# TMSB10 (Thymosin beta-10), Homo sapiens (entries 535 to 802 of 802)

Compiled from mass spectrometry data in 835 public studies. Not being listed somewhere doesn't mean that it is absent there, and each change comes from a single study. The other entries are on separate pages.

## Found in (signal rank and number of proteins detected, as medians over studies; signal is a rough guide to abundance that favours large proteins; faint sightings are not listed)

SK-MEL-2 cells | #4200 of 6600 (1 study)
THP-1 macrophages (Homo sapiens with Vaccinia virus) | #4500 of 7200 (1 study)
GSC456 glioblastoma stem cells | #4500 of 7000 (1 study)
MCF7 and T47D cells | #4700 of 7400 (1 study)
JJN-3 cells | #5100 of 8400 (1 study)
TEX cells | #4600 of 6800 (1 study)
OECM-1 cells | #4700 of 6700 (1 study)
SK-MEL-28 cells | #6000 of 11000 (1 study)
placenta barrier model | #4900 of 7000 (1 study)
iPSC-derived astrocytes (Homo sapiens with JC polyomavirus) | #5200 of 7600 (1 study)
Merkel cell carcinoma xenograft tumor (Homo sapiens with Mus musculus) | #6300 of 11000 (1 study)
NCI-H929 cells | #5600 of 8500 (1 study)

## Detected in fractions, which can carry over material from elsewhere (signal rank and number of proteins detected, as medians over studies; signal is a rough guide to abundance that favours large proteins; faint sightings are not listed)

iPSC-derived motor neurons, synaptosomes | #1 of 3300 (1 study)
granulosa cells, culture medium | #2 of 85 (1 study)
endothelial cell-pericyte junctions, cell-cell junctions | #7 of 630 (1 study)
THP-1 macrophages, culture medium | #7 of 430 (1 study)
engineered vascular tissue, soluble extract | #42 of 8100 (1 study)
breast cancer cell lines, culture medium | #18 of 1500 (1 study)
stomach, ultrafiltrate below 10 kDa | #23 of 1700 (1 study)
adipose-derived mesenchymal stromal cells, culture medium | #78 of 3500 (2 studies, 76 to 79)
HL-60 cells, nucleus | #58 of 1900 (1 study)
pancreatic ductal adenocarcinoma cells, secretome | #84 of 3100 (1 study)
AC16 cells, extracellular vesicles | #68 of 2000 (1 study)
SW480 cells, culture medium | #120 of 5100 (1 study)
MCF-7 cells, culture medium | #44 of 580 (1 study)
circulating angiogenic cells, culture medium | #65 of 1100 (1 study)
mesenchymal progenitors, culture medium | #29 of 190 (1 study)
myotubes, culture medium | #120 of 2500 (1 study)
iPSC-derived astrocytes, extracellular vesicles | #150 of 3600 (1 study)
MDA-MB-231 cells, membranes | #170 of 4300 (1 study)
cerebral cortex, synaptosomes | #79 of 840 (1 study)
caudate nucleus, extracellular vesicles | #84 of 840 (1 study)
iPSC-derived astrocytes, extracellular vesicles (Homo sapiens with JC polyomavirus) | #180 of 3600 (1 study)
MDS-L cells, nucleus | #150 of 2400 (1 study)
cancer-associated myofibroblasts, culture medium | #99 of 1000 (1 study)
HaCaT cells, culture medium | #110 of 1300 (1 study)
adipose-derived mesenchymal stem cells, culture medium | #60 of 270 (1 study)
neuroblastoma xenograft, plasma membrane | #240 of 4300 (1 study)
dermal fibroblasts, culture medium | #85 of 540 (3 studies, 17 to 490)
iPSC-derived astrocytes, culture medium | #210 of 3100 (1 study)
MDA-MB-231 cells, perchloric acid-soluble fraction | #92 of 540 (1 study)
bone marrow mesenchymal stromal cells, culture medium | #130 of 1100 (2 studies, 54 to 210)
MCF10A cells, extracellular vesicles | #180 of 2100 (1 study)
OE21 cells, culture medium | #150 of 1200 (1 study)
cancer-associated fibroblasts, culture medium | #270 of 4100 (1 study)
BLaER1 cells, chromatin | #300 of 4800 (1 study)
dental pulp stem cells, culture medium | #210 of 2300 (1 study)
cardiac progenitor cells, extracellular vesicles | #170 of 1300 (1 study)
brain, total lysate | #160 of 1100 (1 study)
bone marrow mesenchymal stem cells, culture medium | #140 of 870 (1 study)
hippocampus, extracellular vesicles | #150 of 870 (1 study)
lung cancer cell lines, culture medium | #320 of 4100 (1 study)
neutrophils, neutrophil extracellular traps | #130 of 640 (1 study)
prefrontal cortex, extracellular vesicles | #150 of 820 (1 study)
PANC-1 cells, culture medium | #180 of 1200 (1 study)
N/TERT keratinocytes, culture medium | #140 of 740 (1 study)
colorectal cancer cell lines, culture medium | #330 of 4100 (1 study)
brain microvascular endothelial cells, culture medium | #220 of 1700 (1 study)
HS-5 cells, culture medium | #240 of 1900 (1 study)
stem cells from human exfoliated deciduous teeth, culture medium | #260 of 2100 (1 study)
16HBE14o- cells, extracellular vesicles | #200 of 1200 (1 study)
ASC52telo cells, extracellular vesicles | #390 of 3700 (1 study)
fibroblasts, culture medium | #240 of 1300 (1 study)
MIA PaCa-2 cells, culture medium | #230 of 1100 (1 study)
MDA-MB-231 cells, extracellular vesicles | #320 of 1900 (1 study)
U937 cells, culture medium | #340 of 2100 (1 study)
glioma cells, extracellular vesicles | #240 of 980 (1 study)
HCT116 cells, nucleus | #480 of 3500 (1 study)
OMM2.5 cells, extracellular vesicles | #340 of 1600 (1 study)
MDA-MB-231 cells, cytosol | #560 of 4200 (1 study)
glioblastoma cells, culture medium | #460 of 2400 (1 study)
HEK293 cells, cytosol | #560 of 3500 (1 study)
seminal plasma, extracellular vesicles | #510 of 2200 (1 study)
KG-1a cells, SMA-resistant membranes | #570 of 2700 (1 study)
BJ fibroblasts, protein aggregates | #440 of 1500 (1 study)
brain, sarkosyl-insoluble fraction | #590 of 2500 (1 study)
HEK293 cells, nucleoplasm | #700 of 3400 (1 study)
BxPC-3 cells, culture medium | #690 of 2600 (1 study)
pancreatic cancer cell lines, culture medium | #790 of 2900 (2 studies, 470 to 1100)
HEK293T cells, extracellular vesicles | #850 of 3100 (2 studies, 630 to 1100)
hippocampus, lysis buffer extract | #1100 of 4300 (1 study)
hippocampus, RIPA buffer extract | #1100 of 4200 (1 study)
nasal epithelial cells, mucus | #1100 of 4000 (1 study)

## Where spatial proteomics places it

cytosol | NCI-H727 cells, Flp-In 293 cells, HFFF2 cells, HEK293 cells, SGBS preadipocytes, iNeurons, HaCaT cells, A549 cells
cytoplasm | MRC-5 cells, fibroblasts

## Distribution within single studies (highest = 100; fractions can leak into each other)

foreskin fibroblasts 100, embryoid bodies 61, induced pluripotent stem cells 40
HT-29 cells 100, induced pluripotent stem cells 27, RKO cells 14
RS4;11 cells 100, EOL-1 cells 91, OCI-AML3 cells 75, SD-1 cells 65, down to SKM-1 cells 27
COG-LL-319h cells 100, 380 cells 99, COG-LL-332h cells 77, COG-LL-402h cells 76, down to MOLT-3 cells 18
AsPC-1 cells 100, PL45 cells 38, MIA PaCa-2 cells 27, Hs 766T cells 17
foreskin fibroblasts 100, 2102Ep cells 66, embryonic stem cells 46
HFE cells 100, NUGC cells 79, MKN cells 23
SK-N-AS cells 100, CAL-33 cells 68, Jurkat cells 29, HEK293T cells 18
SNU-387 cells 100, HLE cells 75, HLF cells 53, PH5CH hepatocytes 46, down to HuH-1 cells 7
BLM cells 100, MCF7 cells 94, NCI-H1975 cells 81, LPS141 cells 77, down to Jurkat cells 9
H929 cells extracellular vesicles 100, U266 cells extracellular vesicles 36, MM.1S cells extracellular vesicles 18
cancer-associated fibroblasts culture medium 100, lung cancer cell lines culture medium 90, colorectal cancer cell lines culture medium 89, pancreatic cancer cell lines culture medium 28
SW1990 cells 100, HPAC cells 24, MIA PaCa-2 cells 8, PANC-1 cells 6, down to AsPC-1 cells 1
PH5CH-LTm cells 100, PH5CM-LTb1 cells 97, SNU-387 cells 29, HLE cells 22, down to HuH-1 cells 2
NLF cells 100, SH-SY5Y cells 79, NBL-S cells 34
BT-549 cells 100, MCF10A cells 64, MDA-MB-231 cells 35

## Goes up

3D culture vs 2D adherent culture, control shGFP cells [human A673 Ewing sarcoma cells]: 1.8x (n=3)
electrical stimulation vs unstimulated [conditioned serum-free medium of human adipose-derived mesenchymal stem cells]: 1.8x (n=3)
24 h after induction vs uninduced, both DMSO vehicle [chromatin fraction of human BLaER1 cells]: 2x (n=3)
BT-549 triple-negative breast cancer cells vs non-tumorigenic MCF-10A cells [human BT-549 breast cancer cells vs human MCF-10A breast epithelial cells]: 1.6x (n=9)
RS-35d (20 µM, 24 h) vs DMSO vehicle [human BxPC-3 pancreatic ductal adenocarcinoma cells]: 4.8x (n=3)
SARS-CoV-2 infection (24 h) vs mock [human Calu-3 cells]: 1.9x (n=3)
day 25 vs day 0 of differentiation [human cerebral organoids derived from stem cells]: 1.4x (n=4)
day 43 vs day 0 of differentiation [human cerebral organoids derived from stem cells]: 3.1x (n=4)
day 70 vs day 0 of differentiation [human cerebral organoids derived from stem cells]: 5.4x (n=4)
day 120 vs day 0 of differentiation [human cerebral organoids derived from stem cells]: 4.2x (n=4)
colorectal cancer tumor vs adjacent normal tissue [colon tissue from colorectal cancer patients]: 1.5x (n=45)
neurons vs neural progenitor cells [cortical neurons differentiated from human induced pluripotent stem cells vs neural progenitor cells differentiated from human induced pluripotent stem cells]: 9x (n=6)
Plasmax vs DMEM culture medium [human CRL-1620 brain cancer cells]: 3.4x (n=3)
Plasmax vs EMEM culture medium [human CRL-1620 brain cancer cells]: 4.2x (n=3)
leader vs follower subpopulation [conditioned medium of human H1299 leader subpopulation cells vs conditioned medium of human H1299 follower subpopulation cells]: 2.5x (n=4)
embryoid bodies vs iPSCs [embryoid bodies differentiated from human hi12 iPSCs vs human hi12 induced pluripotent stem cells]: 1.5x (n=3)
orthochromatic stage vs polychromatophilic stage [FACS-sorted erythroid cells from in vitro differentiation of human CD34+ hematopoietic stem and progenitor cells]: 1.7x (n=4)
IL-1β vs vehicle control [human HaCaT keratinocyte cell pellets]: 1.8x (n=5)
gefitinib-resistant HCC827/GR vs parental HCC827 [human HCC827 lung adenocarcinoma cells]: 1.6x (n=3)
TGFB1 (10 ng/mL, 48 h) vs untreated [human HCCLM3 hepatocellular carcinoma cells]: 5.9x (n=3)
CSC-enriched spheroids in serum-free 3D culture vs adherent parental cells in serum-containing medium [human HCT116 colorectal cancer cells]: 2x (n=3)
GTPBP8 knockout vs wild type [mitochondria isolated from human HEK293 cells]: 2x (n=3)
chronic heat stress 39 °C for 4 days vs 37 °C, Hsp90β knockout [human HEK293T cells]: 2.1x (n=3)
15 µM BI8626 (24 h) vs DMSO vehicle [human HEK293T cells]: 3.2x (n=4)
HNF4A DNA-binding domain deletion vs wild type, at day 9 [hepatic progenitor cells (day 9 of differentiation) derived from human embryonic stem cells]: 2.1x (n=4)
HNF4A SUMO consensus motif mutant (K365R, D367A) vs wild type, at day 9 [hepatic progenitor cells (day 9 of differentiation) derived from human embryonic stem cells]: 1.7x (n=4)
HNF4A DNA-binding domain deletion vs wild type, at day 16 [immature hepatocytes (day 16 of differentiation) derived from human embryonic stem cells]: 2.3x (n=4)
SARS-CoV infection (24 h) vs mock [human Huh7 hepatoma cells]: 2x (n=3)
Ngn2-induced neurons (18 days) vs hiPSCs [human hiPSC-derived Ngn2-induced neurons vs human hiPSCs]: 2.8x (n=2)
ATG12 knockout vs wild type [day-12 induced neurons derived from human H9 embryonic stem cells]: 2.3x (n=4)
iPSC-derived endothelial cells (day 21) vs undifferentiated iPSCs [human iPSC-derived endothelial cells vs human induced pluripotent stem cells]: 5.2x (n=3)
day 7 of neuronal differentiation vs undifferentiated iPSCs [human KOLF2.1J iPSCs differentiated into neurons in culture]: 2.1x (n=5)
day 10 of neuronal differentiation vs undifferentiated iPSCs [human KOLF2.1J iPSCs differentiated into neurons in culture]: 1.8x (n=5)
day 14 of neuronal differentiation vs undifferentiated iPSCs [human KOLF2.1J iPSCs differentiated into neurons in culture]: 1.8x (n=5)
day 21 of neuronal differentiation vs undifferentiated iPSCs [human KOLF2.1J iPSCs differentiated into neurons in culture]: 2.4x (n=5)
day 28 of neuronal differentiation vs undifferentiated iPSCs [human KOLF2.1J iPSCs differentiated into neurons in culture]: 5.4x (n=5)
day 4 of differentiation vs day 0 iPSCs [human Ff-I01 iPSCs differentiated into hepatocyte-like cells in 2D culture]: 2.7x (n=2)
day 13 of differentiation vs day 0 iPSCs [human Ff-I01 iPSCs differentiated into hepatocyte-like cells in 2D culture]: 1.4x (n=3)
MYLIP knockdown vs non-targeting control [lysosomes isolated by Lyso-IP from human K562 CRISPRi cells (total lysosomal extract)]: 1.5x (n=3)
ATP6V1E1 knockdown vs non-targeting control [lysosomes isolated by Lyso-IP from human K562 CRISPRi cells (total lysosomal extract)]: 1.9x (n=3)
day 34 vs day 22 of differentiation [kidney organoids differentiated from human induced pluripotent stem cells]: 1.7x (n=3)
severe alcohol-related hepatitis vs healthy liver [RIPA-soluble protein fraction of human liver tissue]: 8x (n=11)
alcohol-related cirrhosis vs healthy liver [RIPA-soluble protein fraction of human liver tissue]: 10x (n=11)
autoimmune hepatitis vs metabolic dysfunction-associated steatotic liver disease [liver tissue of adults]: 1.6x (n=15)
FGF2 (24 h) vs control [human MCF-7 breast cancer cells]: 1.6x (n=3)
human plasma-like medium vs conventional DMEM, both in 2D culture [human MCF-7 breast cancer cells]: 1.9x (n=4)
NEDD4 siRNA knockdown vs control siRNA [human MDA-MB-231 breast cancer cells]: 1.8x (n=3)
palbociclib (7 days) vs DMSO [serum-free culture medium of human MDA-MB-231 breast cancer cells]: 1.6x (n=3)
formalin-fixed paraffin-embedded vs fresh frozen preservation [WHO grade I meningioma tumour tissue from patients]: 4.6x (n=8)
interferon gamma (M1 polarisation) vs M-CSF-only control [surface proteins of human monocyte-derived macrophages differentiated in culture from CD14+ blood monocytes]: 1.9x (n=2)
differentiation time point 10 vs time point 1 [human iPSC-derived patterned motor neurons]: 24x (n=2)
neural progenitor cells vs pluripotent stem cells [neural progenitor cells differentiated from human induced pluripotent stem cells vs human induced pluripotent stem cells]: 7.7x (n=6)
day 21 neural stem cells vs day 0 iPSCs [3D neural stem cell spheroids derived from human SBAD2 iPSCs by neural induction vs human SBAD2 induced pluripotent stem cells]: 2.5x (n=5)
STAU1 knockdown vs control [human RD embryonal rhabdomyosarcoma cells]: 1.5x (n=3)
48 h after enzymatic dissociation vs undissociated monolayer [human induced pluripotent stem cell-derived retinal pigment epithelium monolayers]: 2.7x (n=3)
differentiated vs undifferentiated, wild type [human SH-SY5Y neuroblastoma cells]: 2x (n=3)
FT671 vs DMSO, undifferentiated [human SH-SY5Y neuroblastoma cells]: 2.5x (n=3)
CDS2 knockout vs control sgRNA [human SK-MEL-2 melanoma cells]: 1.6x (n=4)
Sjögren's syndrome dry eye vs healthy subjects [tear fluid collected on Schirmer strips from human adults]: 2.2x (n=6)
U266 EVs vs MM.1s EVs [extracellular vesicles from human U266 multiple myeloma cells vs extracellular vesicles from human MM.1s multiple myeloma cells]: 2x (n=3)
32 °C vs 37 °C in CPSF6 knockdown cells [human U-2 OS osteosarcoma cells]: 1.5x (n=4)
1 nM R1881 for 28 h vs DMSO [human VCaP prostate cancer cells after 2 days in hormone-deprived medium]: 1.8x (n=3)

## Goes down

PR8 wild-type influenza A virus infection vs mock [human A549 cells]: 1.7x (n=6)
triciribine (6 h) vs DMSO (6 h) [human ALL-SIL T-cell acute lymphoblastic leukemia cells]: 1.4x (n=4)
ARDS vs healthy control [sorted CD14++CD16- classical blood monocytes of adults]: 4x (n=4)
rosiglitazone vs solvent control [adipocytes differentiated in culture from stromal vascular fraction cells of human subcutaneous adipose tissue]: 6.9x (n=7)
V8 protease (24 h) vs vehicle control [culture medium of human HaCaT keratinocytes]: 6.4x (n=5)
BRG1 knockout after 8 months vs early time point [human HCT116 colorectal cancer cells]: 1.6x (n=2)
HA-tagged Orf9b expression vs mock, in TOM70 knockdown cells [human HEK293 cells grown on galactose medium]: 1.6x (n=4)
hypoxia (1% O2, 1 week) vs normoxia (21% O2) [human HEK293 wild-type cells]: 4.3x (n=3)
miR-34a vs negative control siRNA [human HEK293T cells]: 1.4x (n=5)
abasic-modified miR-34a vs negative control siRNA [human HEK293T cells]: 1.4x (n=5)
MG132 vs DMSO in complete medium [human HEK293T cells]: 1.7x (n=4)
MG132 vs DMSO in cysteine-free medium [human HEK293T cells]: 2.4x (n=4)
10 µM tebufenpyrad vs DMSO, 24 h [differentiated human HepaRG liver cells]: 2.3x (n=3)
HCMV infection (72 h) vs mock, in wild-type cells [human HFF-1 foreskin fibroblasts]: 1.8x (n=4)
HCMV infection (48 h) vs mock, in ZAP knockout cells [human HFF-1 foreskin fibroblasts]: 1.6x (n=4)
HCMV infection (72 h) vs mock, in ZAP knockout cells [human HFF-1 foreskin fibroblasts]: 1.9x (n=4)
narciclasine (24 h) vs DMSO [human HMC3 microglial cells]: 1.7x (n=3)
Torin2 (24 h) vs DMSO [human HMC3 microglial cells]: 1.8x (n=3)
PHLDA1 silencing vs control shRNA [human IMR-32 neuroblastoma cells stably transduced with shRNA lentivirus]: 2.6x (n=5)
FAM134A/C double knockout vs wild type [day-12 induced neurons derived from human H9 embryonic stem cells]: 1.7x (n=3)
FAM134A/B/C triple knockout vs wild type [day-12 induced neurons derived from human H9 embryonic stem cells]: 1.4x (n=3)
FAM134A/B/C and TEX264 quadruple knockout vs wild type [day-12 induced neurons derived from human H9 embryonic stem cells]: 1.8x (n=3)
FAM134A/B/C, TEX264 and CCPG1 quintuple knockout vs wild type [day-12 induced neurons derived from human H9 embryonic stem cells]: 1.5x (n=3)
iPSC 201B7 vs parental dermal fibroblasts [human induced pluripotent stem cells 201B7 vs human dermal fibroblasts HDF1388 in culture]: 8.7x (n=3)
JC polyomavirus infection (day 14) vs mock infection [small extracellular vesicles from the supernatant of human iPSC-derived astrocytes]: 1.6x (n=4)
JC polyomavirus infection (day 21) vs mock infection [small extracellular vesicles from the supernatant of human iPSC-derived astrocytes]: 2x (n=4)
JC polyomavirus infection (day 28) vs mock infection [small extracellular vesicles from the supernatant of human iPSC-derived astrocytes]: 2.1x (n=4)
H1N1 (MOI 5, 5 days) vs mock infection [human iPSC-derived (KOLF2.1J) neurons differentiated for 21 days]: 1.6x (n=3)
HSV-1 (MOI 0.1, 5 days) vs mock infection [human iPSC-derived (KOLF2.1J) neurons differentiated for 21 days]: 2.6x (n=3)
HSV-1 (MOI 1, 5 days) vs mock infection [human iPSC-derived (KOLF2.1J) neurons differentiated for 21 days]: 4.9x (n=3)
TGF-β1 (48 h) vs untreated [culture medium of human kidney PDGFRβ+ mesenchymal cells]: 1.4x (n=3)
differentiation day 3 (72 h) vs proliferating myoblasts (day -1) [immortalized human KM155C25 skeletal muscle satellite cells]: 1.4x (n=3)
differentiation day 4 (96 h) vs proliferating myoblasts (day -1) [immortalized human KM155C25 skeletal muscle satellite cells]: 1.7x (n=3)
hepatocellular carcinoma vs intrahepatic cholangiocarcinoma on normal liver [fresh-frozen tumour tissue from patients with liver or bile duct cancers]: 5.7x (n=6)
LNCaP prostate cancer cells vs benign RWPE-1 cells, both in MEM [human LNCaP prostate cancer cells vs human RWPE-1 benign prostate epithelial cells]: quantified only in RWPE-1 MEM (n=3)
25% cell-free amniotic fluid vs serum-free medium alone [human LX2 hepatic stellate cells]: 1.6x (n=3)
co-culture with neural progenitor cells vs spheroids alone [human MCF-7 breast cancer cells FACS-sorted from 3D spheroids]: 3.5x (n=4)
fixed for 24 h (1) vs fresh [single human MDA cells]: 2.1x (n=19)
actinomycin D (18 h) vs untreated [human MDA-MB-231 breast cancer cells]: 1.7x (n=5)
BMH-21 (18 h) vs untreated [human MDA-MB-231 breast cancer cells]: 1.7x (n=5)
MDA-MB-231 triple-negative breast cancer cells vs non-tumorigenic MCF-10A cells [human MDA-MB-231 breast cancer cells vs human MCF-10A breast epithelial cells]: 1.8x (n=9)
ONECUT2 induction with doxycycline vs uninduced [human NCI-H510 small cell lung cancer cells with doxycycline-inducible ONECUT2]: 1.8x (n=4)
re-adherent cells vs spheroids [human epithelial ovarian cancer cells]: 1.5x (n=3)
PRLX-93936 (500 nM, 10 h) vs DMSO [human PANC-1 pancreatic cancer cells]: 1.6x (n=3)
day 59 duct-like organoids vs day 13 pancreatic progenitors [pancreatic cells differentiated in vitro from human embryonic stem cell line HUES8]: 1.3x (n=3)
500 nM brequinar (24 h) vs DMSO [human PaTu-8988T pancreatic cancer cells]: 1.4x (n=3)
day 3 vs day 0 of neuronal induction, 2D culture [human ReNcell neural stem cells differentiated into neurons]: 2.1x (n=2)
day 8 vs day 0 of neuronal induction, 2D culture [human ReNcell neural stem cells differentiated into neurons]: 2x (n=2)
day 18 vs day 0 of neuronal induction, 2D culture [human ReNcell neural stem cells differentiated into neurons]: 1.8x (n=2)
day 3 vs day 0 of neuronal induction, 3D culture [human ReNcell neural stem cells differentiated into neurons]: 2.3x (n=2)
day 18 vs day 0 of neuronal induction, 3D culture [human ReNcell neural stem cells differentiated into neurons]: 2.9x (n=2)
12 h after enzymatic dissociation vs undissociated monolayer [human induced pluripotent stem cell-derived retinal pigment epithelium monolayers]: 1.3x (n=3)
KSFM vs MEM culture medium in RWPE-1 cells [human RWPE-1 benign prostate epithelial cells]: 1.8x (n=3)
day 35 vs day 0 [whole unstimulated saliva of healthy adults in an experimental gingivitis study]: 2.6x (n=10)
retinoic acid in 10% FBS for 6 days vs undifferentiated [human SH-SY5Y neuroblastoma cells]: 2.3x (n=3)
retinoic acid then retinoic acid plus TPA in 10% FBS for 6 days vs undifferentiated [human SH-SY5Y neuroblastoma cells]: 3.7x (n=3)
retinoic acid in 3% FBS for 6 days vs undifferentiated [human SH-SY5Y neuroblastoma cells]: 4.4x (n=3)
2 days after wounding vs 1 day after wounding [full-thickness skin biopsies from leg wounds of healthy older adults]: 1.5x (n=14)
synovial sarcoma vs undifferentiated pleomorphic sarcoma [formalin-fixed paraffin-embedded soft tissue sarcoma tumours from patients]: 2.1x (n=8)
oxaliplatin vs untreated, both with scramble siRNA [human SW620 colorectal cancer cells]: 2x (n=3)
oxaliplatin vs untreated, both with OGT knockdown [human SW620 colorectal cancer cells]: 1.9x (n=3)
SW620 vs SW480 cells [human SW620 colorectal adenocarcinoma cells vs human SW480 colorectal adenocarcinoma cells]: 1.3x (n=3)
20 nm ammonium gold nanoparticles (15 µg/mL, 24 h) vs untreated [undifferentiated human THP-1 monocytic cells]: 2.4x (n=3)
MVA infection (12 h) vs mock-infected (12 h) [PMA-differentiated human THP-1 macrophages]: 1.4x (n=2)
DON vs untreated [human U1 promonocytic cells latently infected with HIV-1]: 2.1x (n=3)
DON plus prostratin vs untreated [human U1 promonocytic cells latently infected with HIV-1]: 1.5x (n=3)
CPSF6 knockdown vs non-silencing control, both at 39 °C [human U-2 OS osteosarcoma cells]: 1.6x (n=4)
DON vs untreated [human U937 promonocytic cells]: 1.9x (n=3)
DON plus prostratin vs untreated [human U937 promonocytic cells]: 1.8x (n=3)

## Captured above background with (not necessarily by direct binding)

HA-miniTurboID-DPP9 S730A pull-down vs cells without bait, both with thapsigargin [streptavidin pull-downs of biotinylated proteins from human HEK293 DPP9 knockout Flp-In T-REx cells]: quantified only in mTB-DPP9 S730A bait (n=2)
AMP-Rlig1 pull-down vs bead control, unstressed cells [pull-downs with recombinant AMP-Rlig1 from lysates of human HEK293 Rlig1-knockout cells vs pull-downs with beads alone from lysates of human HEK293 Rlig1-knockout cells]: 6.6x (n=3)
K57A-Rlig1 pull-down vs bead control, unstressed cells [pull-downs with recombinant K57A-Rlig1 from lysates of human HEK293 Rlig1-knockout cells vs pull-downs with beads alone from lysates of human HEK293 Rlig1-knockout cells]: 5x (n=3)
BirA*-OPTN pull-down vs BirA* alone [streptavidin pull-downs from human hTERT RPE-1 cells after biotin labelling]: quantified only in BirA*-OPTN (n=3)

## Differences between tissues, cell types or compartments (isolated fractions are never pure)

P1 subpopulation vs unfractionated bulk sEVs [Homo sapiens cardiac progenitor cells extracellular vesicles]: 3.1x higher (n=4)
P2 subpopulation vs unfractionated bulk sEVs [Homo sapiens cardiac progenitor cells extracellular vesicles]: 3x lower (n=4)
P1 vs P2 subpopulation [small extracellular vesicles from human cardiac progenitor cell cultures, SEC-separated]: 10x higher (n=4)
DCX-YFP high vs DCX-YFP negative cells, time point 1 [FACS-sorted cells from human cerebral organoids carrying a DCX-YFP reporter]: 2.6x higher (n=3)
nucleus vs cytoplasm in mock-infected cells [Homo sapiens cultured cells]: quantified only in mock cytoplasm (n=4)
Venus-positive M-cells vs Venus-negative cells [FACS-sorted cells from human duodenal organoids with a motilin-Venus reporter]: quantified only in Venus negative (n=3)
embryonic stem cells vs foreskin fibroblasts [Homo sapiens]: 2.1x lower (n=3)
fibroblasts vs iPSCs [Homo sapiens]: 2.5x higher (n=3)
tumor cell regions vs cancer-associated fibroblast regions [Homo sapiens]: 2.5x lower (n=3)
red HAVOC partition vs bulk section [FFPE IDH-wild-type glioblastoma tissue sections]: 1.6x lower (n=3)
HepG2 cells vs PH5CH hepatocytes [Homo sapiens]: 5.9x lower (n=3)
HT-29 cells vs iPSCs [Homo sapiens]: 3.5x higher (n=3)
HUVECs vs iPSCs [Homo sapiens]: 20x higher (n=3)
Venus-positive (proglucagon-expressing) cells vs Venus-negative cells [FACS-sorted cells from human ileal organoids with a Venus reporter in the proglucagon gene]: quantified only in Venus negative (n=3)
hSYN1::dTomato+ neurons vs SOX2::EGFP+ progenitors at day 40 [Homo sapiens]: 2.1x higher (n=3)
hSYN1::dTomato+ neurons vs SOX2::EGFP+ progenitors at day 60 [Homo sapiens]: 2.3x higher (n=3)
hSYN1::dTomato+ neurons vs SOX2::EGFP+ progenitors at day 90 [Homo sapiens]: 1.8x higher (n=3)
hSYN1::dTomato+ neurons vs SOX2::EGFP+ progenitors at day 120 [Homo sapiens]: 1.8x higher (n=3)

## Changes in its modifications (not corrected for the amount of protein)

K15 acetylation (P63313): KANSL2 knockout vs wild type [human JJN3 multiple myeloma cells]: 1.4x higher (n=4)
S12 phosphorylation (P63313): Salmonella infection (30 min) vs uninfected [human HCT116 cells]: 2.2x higher (n=3)
S12 phosphorylation (P63313): vvDD-IL2 vaccinia virus infection vs mock [human PANC-1 pancreatic carcinoma cells]: 1.5x higher (n=4)
S41 phosphorylation (P63313): Salmonella infection (30 min) vs uninfected [human HCT116 cells]: 1.7x higher (n=3)
S41 phosphorylation (P63313): monkeypox virus infection (24 h) vs mock [human foreskin fibroblast HFF-1 cells]: 1.9x higher (n=5)
S41 phosphorylation (P63313): LB-100 (4 µM, 12 h) vs untreated [human SW-480 colorectal adenocarcinoma cells]: 1.7x higher (n=4)
T21 phosphorylation (P63313): differentiated adipocytes (solvent) vs preadipocytes [differentiated human SGBS adipocytes at day 12 vs human SGBS preadipocytes]: 4x higher (n=4)
T23 phosphorylation (P63313): okadaic acid vs untreated [human retinal pigment epithelial cells]: 2x higher (n=3)
T23 phosphorylation (P63313): 2 µM rosiglitazone vs solvent control [differentiated human SGBS adipocytes at day 12]: 1.6x lower (n=4)
T23 phosphorylation (P63313): differentiated adipocytes (solvent) vs preadipocytes [differentiated human SGBS adipocytes at day 12 vs human SGBS preadipocytes]: 4.7x higher (n=4)
T28 phosphorylation (P63313): 2 µM rosiglitazone vs solvent control [differentiated human SGBS adipocytes at day 12]: 1.6x lower (n=4)
T28 phosphorylation (P63313): differentiated adipocytes (solvent) vs preadipocytes [differentiated human SGBS adipocytes at day 12 vs human SGBS preadipocytes]: 5.1x higher (n=4)
T34 phosphorylation (P63313): 10% serum (10 min) vs untreated [human BT-474 cells]: 22x lower (n=4)
T34 phosphorylation (P63313): LB-100 (4 µM, 12 h) vs untreated [human SW-480 colorectal adenocarcinoma cells]: 1.8x higher (n=4)